Histone H2A.4 (TH254), Triticum aestivum [Q43208]

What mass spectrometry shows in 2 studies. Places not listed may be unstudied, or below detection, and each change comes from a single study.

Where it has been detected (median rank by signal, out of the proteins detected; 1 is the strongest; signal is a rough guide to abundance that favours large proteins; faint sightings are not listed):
- leaf [#740 of 4100 (1 study)]
- root [#1300 of 6100 (1 study)]

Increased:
- drought (20% PEG-6000, 8 days) vs control, in leaves of hydroponically grown wheat seedlings (cultivar Leningradskaya 6): 1.4-fold (n=3)